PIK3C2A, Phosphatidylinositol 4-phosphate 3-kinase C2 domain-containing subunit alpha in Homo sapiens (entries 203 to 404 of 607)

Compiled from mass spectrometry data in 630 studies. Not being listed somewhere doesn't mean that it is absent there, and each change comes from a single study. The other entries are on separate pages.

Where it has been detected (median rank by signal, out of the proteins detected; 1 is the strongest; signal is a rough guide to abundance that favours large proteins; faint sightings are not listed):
- iPSC-derived neural cells | no. 3000 of 8300 (1 study)
- kidney cortex | no. 2600 of 6200 (1 study)
- SW480 cells | no. 2800 of 6900 (7 studies, 1800 to 3400)
- HEK293T cells | no. 2600 of 6300 (27 studies, middle half 2000 to 3400)
- melanoma cells | no. 2900 of 7400 (1 study)
- dermal lymphatic endothelial cells | no. 2300 of 4600 (1 study)
- ovarian clear cell carcinoma cells | no. 2600 of 6100 (1 study)
- cardiac organoids | no. 2700 of 6600 (1 study)
- synovial membrane | no. 2800 of 7000 (1 study)
- skin | no. 2100 of 4100 (2 studies, 1600 to 2700)
- cultured adipocytes | no. 2600 of 6000 (1 study)
- HepG2 cells | no. 3000 of 7700 (13 studies, middle half 2300 to 3200)
- MCF-7 cells | no. 2700 of 6600 (17 studies, middle half 1800 to 3400)
- MDA-MB-231 cells | no. 2700 of 6400 (15 studies, middle half 1900 to 3600)
- organotypic epidermis | no. 2800 of 6700 (1 study)
- SW1463 cells | no. 3200 of 8600 (1 study)
- RC-K8 cells | no. 3000 of 7800 (1 study)
- glioblastoma cells | no. 2900 of 7200 (3 studies, 2100 to 4300)
- placental villi (Homo sapiens with Zika virus) | no. 1900 of 3200 (1 study)
- HepAD38 cells | no. 2300 of 4400 (1 study)
- 22Rv1 cells | no. 2700 of 6300 (2 studies, 2300 to 3200)
- 92-1 cells | no. 1900 of 2900 (1 study)
- KM12 cells | no. 2600 of 5500 (2 studies, 2500 to 2600)
- BLM cells | no. 3000 of 7700 (1 study)
- NT2-D1 cells | no. 2400 of 4800 (1 study)
- NCI-H1975 cells | no. 3100 of 7900 (1 study)
- thoracic aorta | no. 2900 of 6800 (1 study)
- PC-3 cells | no. 2800 of 6600 (8 studies, middle half 2600 to 3100)
- dermal fibroblasts | no. 2700 of 5900 (5 studies, 1600 to 3100)
- iPSC-derived cardiomyocyte differentiation culture | no. 2300 of 4400 (1 study)
- HEK293 cells | no. 3000 of 7100 (29 studies, middle half 2500 to 3800)
- A431 cells | no. 3100 of 8000 (2 studies, 2800 to 3400)
- pericytes | no. 2800 of 6500 (1 study)
- iPSC-derived microglia | no. 2900 of 6700 (2 studies, 2200 to 3600)
- olfactory mucosa | no. 2000 of 3300 (1 study)
- OKF6/TERT1 cells | no. 2300 of 4100 (1 study)
- UPMD2 cells | no. 2000 of 3200 (1 study)
- MNT-1 cells | no. 2700 of 5800 (2 studies, 2200 to 3200)
- ERα-CALUX cells | no. 2400 of 4700 (1 study)
- pancreas | no. 2800 of 6300 (2 studies, 1900 to 3700)
- placental villi | no. 2000 of 3200 (1 study)
- cerebral organoids | no. 2800 of 6100 (6 studies, 800 to 3800)
- breast tumor | no. 2700 of 5700 (2 studies, 2400 to 3000)
- naive pluripotent stem cells | no. 2400 of 4300 (1 study)
- HCT116 cells | no. 2900 of 6700 (16 studies, middle half 2400 to 3700)
- colon goblet cells | no. 3000 of 6800 (1 study)
- DLD-1 cells | no. 2700 of 5600 (6 studies, 1400 to 4100)
- Flp-In T-REx 293 cells | no. 3300 of 8300 (1 study)
- SW480 and SW620 cells | no. 2200 of 3700 (1 study)
- SEM cells | no. 3300 of 8100 (1 study)
- aortic smooth muscle cells | no. 2700 of 5300 (1 study)
- MIA PaCa-2 cells | no. 2900 of 6100 (7 studies, 1300 to 4500)
- MDA-MB-468 cells | no. 3000 of 6700 (3 studies, 1500 to 3000)
- granulosa cells | no. 2800 of 5700 (1 study)
- neural stem cells | no. 3400 of 8400 (2 studies, 2900 to 3900)
- BT-474 cells | no. 2800 of 5800 (4 studies, 1300 to 3300)
- HPAC cells | no. 2900 of 6100 (1 study)
- iPSC-derived astrocytes | no. 3100 of 6800 (4 studies, 2700 to 3900)
- transplanted colon organoids | no. 3100 of 6700 (1 study)
- endothelial colony forming cells | no. 3400 of 8300 (1 study)
- SiHa cells (Homo sapiens with Human papillomavirus type 16) | no. 2400 of 3900 (1 study)
- SK-N-BE(2) cells (Homo sapiens with Human alphaherpesvirus 3) | no. 2800 of 5600 (1 study)
- HT-1080 cells | no. 3500 of 8500 (2 studies, 3300 to 3700)
- lung | no. 3500 of 8800 (3 studies, 2100 to 3800)
- BT-549 cells | no. 3200 of 7000 (3 studies, 2300 to 3200)
- GP2d cells | no. 3000 of 6200 (1 study)
- UPMM3 cells | no. 2200 of 3200 (1 study)
- CD34+ hematopoietic stem/progenitor cells | no. 3200 of 7000 (1 study)
- hepatocytes | no. 2700 of 5100 (1 study)
- pluripotent stem cells | no. 2900 of 5600 (1 study)
- iPSC-derived endothelial cells | no. 3100 of 6700 (1 study)
- kidney tubules | no. 2700 of 5000 (1 study)
- prefrontal cortex | no. 3600 of 8500 (1 study)
- bronchial epithelial cells | no. 2800 of 5500 (1 study)
- T47D cells | no. 2900 of 5600 (3 studies, 1900 to 3300)
- bronchial epithelial cells (Homo sapiens with Severe acute respiratory syndrome coronavirus 2) | no. 2800 of 5400 (1 study)
- A673 cells | no. 3000 of 5900 (2 studies)
- bladder cancer cell lines | no. 2700 of 4900 (1 study)
- SK-MEL-2 cells | no. 3200 of 6600 (1 study)
- HMC3 cells | no. 3500 of 8100 (2 studies, 2300 to 4700)
- gastric cancer cell lines | no. 3400 of 7500 (1 study)
- OECM-1 cells | no. 3200 of 6700 (1 study)
- C-28/I2 cells | no. 2400 of 3800 (1 study)
- pericytes (Homo sapiens with Human immunodeficiency virus 1 with Severe acute respiratory syndrome coronavirus 2) | no. 3200 of 6500 (1 study)
- heart left ventricle | no. 2900 of 5500 (3 studies, 1400 to 3200)
- bronchial epithelial cells (Homo sapiens with Severe acute respiratory syndrome-related coronavirus) | no. 2900 of 5400 (1 study)
- BE(2)-C cells | no. 3500 of 7400 (1 study)
- N/TERT keratinocytes | no. 2800 of 4700 (1 study)
- pericytes (Homo sapiens with Severe acute respiratory syndrome coronavirus 2) | no. 3200 of 6500 (1 study)
- A549-ACE2 cells (Homo sapiens with Severe acute respiratory syndrome coronavirus 2) | no. 3000 of 5700 (3 studies, 1200 to 3300)
- induced hepatocytes | no. 3100 of 5900 (1 study)
- urothelial tumor cells | no. 2500 of 3700 (1 study)
- U937 cells | no. 3500 of 7300 (1 study)
- NCI-H292 cells | no. 3200 of 6000 (1 study)
- Huh1 cells | no. 3100 of 5900 (2 studies, 2100 to 4200)
- LPS141 cells | no. 3300 of 6600 (1 study)
- Ewing sarcoma cells | no. 3500 of 7300 (1 study)
- liver | no. 3200 of 6000 (4 studies, 2500 to 3700)
- bone marrow stromal stem cells | no. 2500 of 3700 (1 study)
- A375 cells | no. 3300 of 6500 (8 studies, middle half 2800 to 4300)
- induced neurons | no. 3600 of 7600 (3 studies, 3400 to 4500)
- KGN cells | no. 2700 of 4100 (1 study)
- HFF-1 cells | no. 3100 of 5400 (3 studies, 2800 to 3400)
- A549-ACE2 cells | no. 3200 of 5700 (3 studies, 1200 to 3400)
- LNCaP cells | no. 3400 of 6400 (4 studies, 2500 to 4000)
- neural progenitor cells | no. 3600 of 7500 (2 studies, 3400 to 3800)
- iPSC-derived neurons | no. 3600 of 7400 (4 studies, 3000 to 4900)
- MOLM-13 cells | no. 3700 of 7600 (2 studies, 3600 to 3700)
- HLE-B3 cells | no. 2900 of 4600 (1 study)
- iPSC-derived myoblasts | no. 3200 of 5700 (1 study)
- HFF-1 cells (Homo sapiens with Human betaherpesvirus 5) | no. 3000 of 5100 (1 study)
- iPSC-derived macrophages | no. 3600 of 7200 (2 studies, 3500 to 3700)
- kidney | no. 3400 of 6400 (1 study)
- A549-ACE2 cells (Homo sapiens with Severe acute respiratory syndrome-related coronavirus) | no. 3200 of 5700 (1 study)
- T-ALL cells | no. 3700 of 7500 (1 study)
- prostate cancer organoids | no. 3600 of 7100 (1 study)
- OPM-2 cells | no. 3900 of 8100 (1 study)
- myotubes | no. 3000 of 4800 (1 study)
- KM12SM cells | no. 3500 of 6700 (1 study)
- Mast97 cells | no. 4000 of 8700 (1 study)
- pancreatic tumor | no. 3900 of 8200 (2 studies, 3600 to 4300)
- liver spheroids | no. 3300 of 5900 (1 study)
- cortical organoids | no. 3000 of 4900 (2 studies, 2900 to 3100)
- Ramos cells | no. 3500 of 6600 (1 study)
- MFM223 and MDA-MB-231 cells | no. 3600 of 6900 (1 study)
- medulloblastoma | no. 3800 of 7700 (2 studies, 2200 to 5500)
- LGG275 astrocytoma cells | no. 3200 of 5300 (1 study)
- diffuse intrinsic pontine glioma cells | no. 2800 of 4100 (1 study)
- MM.1S cells | no. 3500 of 6400 (4 studies, 1500 to 4400)
- vertebra | no. 3300 of 5700 (1 study)
- HPNE cells | no. 3100 of 4900 (1 study)
- differentiated neural progenitor cells | no. 3400 of 5900 (1 study)
- blood platelets | no. 2900 of 4100 (1 study)
- Jurkat cells | no. 3700 of 7000 (6 studies, 1900 to 5000)
- esophagus | no. 3500 of 5900 (2 studies, 3200 to 3700)
- MV4-11 cells | no. 4100 of 8100 (2 studies, 3400 to 4700)
- Hs 578T cells | no. 3400 of 5600 (2 studies)
- SK-N-BE(2) cells | no. 3700 of 6600 (2 studies, 2800 to 4500)
- KCNR cells | no. 4200 of 8700 (1 study)
- brain organoids (Homo sapiens with Oropouche virus) | no. 3300 of 5200 (1 study)
- MAST109 cells | no. 4300 of 8700 (1 study)
- germinal vesicle oocytes | no. 3600 of 6000 (1 study)
- jejunal enteroids | no. 3800 of 6700 (1 study)
- KM12C cells | no. 3800 of 6800 (1 study)
- JeKo-1 cells | no. 3500 of 5500 (1 study)
- LS174T cells | no. 3600 of 6000 (1 study)
- EGI-1 cells | no. 3600 of 5800 (1 study)
- ovarian tumor | no. 4000 of 7300 (3 studies, 3200 to 4900)
- brain | no. 3800 of 6300 (1 study)
- PNT1A cells | no. 3500 of 5300 (1 study)
- U-87 MG cells | no. 4100 of 7400 (3 studies, 1100 to 5200)
- HCT-15 cells | no. 3600 of 5900 (2 studies, 3400 to 3900)
- THP-1 cells | no. 3700 of 6000 (4 studies, 2800 to 4500)
- vertebra bone marrow | no. 3600 of 5400 (1 study)
- DKFZ-BT40 cells | no. 3600 of 5600 (1 study)
- MM6 cells | no. 3800 of 5900 (1 study)
- SCaBER cells | no. 3600 of 5400 (1 study)
- H441 cells | no. 4300 of 7700 (2 studies, 3500 to 5100)
- H4 cells | no. 3500 of 5100 (1 study)
- SK-MEL-147 cells | no. 4400 of 8000 (1 study)
- SaOS-2 cells | no. 4100 of 7000 (1 study)
- DKFZ-BT66 cells | no. 3800 of 5700 (1 study)
- PL-21 cells | no. 3800 of 5700 (1 study)
- SNU-387 cells | no. 4000 of 6300 (2 studies, 3000 to 5000)
- LP-1 cells | no. 4600 of 8100 (1 study)
- liver metastasis | no. 4300 of 7000 (1 study)
- K562 cells | no. 4400 of 7400 (12 studies, middle half 3100 to 5000)
- PANC-1 cells | no. 4400 of 7200 (4 studies, 1700 to 5000)
- OCI-AML5 cells | no. 4000 of 5900 (1 study)
- Mono-Mac-6 cells | no. 4000 of 6000 (1 study)
- HEK293 Flp-In cells | no. 4900 of 8400 (1 study)
- BJ-5ta cells | no. 4300 of 6400 (1 study)
- lymphoma cell lines | no. 5100 of 9100 (1 study)
- GSC456 glioblastoma stem cells | no. 4500 of 7000 (1 study)
- colorectal tumor | no. 4900 of 8000 (2 studies, 4200 to 5500)
- DAOY cells | no. 4500 of 7000 (1 study)
- DU145 cells | no. 4200 of 6000 (1 study)
- MelJuSo cells | no. 4400 of 6700 (1 study)
- VL-17A cells | no. 4300 of 6100 (1 study)
- IMR-90 cells | no. 4800 of 7500 (1 study)
- head and neck squamous cell carcinoma tumor | no. 5400 of 9200 (1 study)
- NCI-H2030 cells | no. 5000 of 7900 (1 study)
- MEG-01 cells | no. 4900 of 7400 (1 study)
- prostate cancer cells | no. 5300 of 8400 (2 studies, 4600 to 6000)
- HMy2.C1R cells | no. 5100 of 7700 (1 study)
- skin organoid epidermis | no. 4900 of 7100 (1 study)
- Merkel cell carcinoma xenograft tumor (Homo sapiens with Mus musculus) | no. 6300 of 11000 (1 study)
- medulloblastoma tumor | no. 5500 of 8300 (1 study)

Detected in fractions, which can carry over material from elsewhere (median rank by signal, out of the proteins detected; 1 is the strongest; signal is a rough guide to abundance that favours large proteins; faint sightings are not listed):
- metastatic melanoma tissue, extracellular vesicles | no. 520 of 6000 (1 study)
- virions (Human betaherpesvirus 5 with Homo sapiens) | no. 340 of 2300 (2 studies, 190 to 490)
- MRC-5 cells, membranes | no. 590 of 2800 (1 study)
- HEK293T cells, extracellular vesicles | no. 770 of 4200 (1 study)
- H1299 cells, nuclear inclusions | no. 690 of 3300 (1 study)
- fibroblasts, organelles (Homo sapiens with Murine respirovirus) | no. 1000 of 6700 (1 study)
- fibroblasts, organelles | no. 1000 of 6700 (1 study)
- Huh7 cells, nucleus | no. 850 of 4200 (1 study)
- LAPC-4 cells, extracellular vesicles | no. 1000 of 5600 (1 study)
- PC-3 cells, membranes | no. 1100 of 4600 (1 study)
- A549 cells, early endosomes (Homo sapiens with Influenza A virus) | no. 1400 of 7400 (1 study)
- HEK293T cells, microsomes | no. 1800 of 6400 (1 study)
- fibroblasts, nucleus | no. 1900 of 6600 (1 study)
- angular gyrus, sarkosyl-insoluble fraction | no. 2100 of 7500 (1 study)